## CHLRE_09g402300v5, Uncharacterized protein in Chlamydomonas reinhardtii

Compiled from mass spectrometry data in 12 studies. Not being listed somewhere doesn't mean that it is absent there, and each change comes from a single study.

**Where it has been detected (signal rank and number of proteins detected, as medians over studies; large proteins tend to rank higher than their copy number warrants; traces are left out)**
• cultured cells  no. 1000 of 2700 (10 studies, middle half 880 to 1200)

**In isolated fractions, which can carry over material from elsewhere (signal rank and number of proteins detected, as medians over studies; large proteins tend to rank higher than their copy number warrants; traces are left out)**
• cultured cells, thylakoid membranes  no. 160 of 1300 (1 study)
• cultured cells, thylakoids  no. 360 of 2200 (1 study)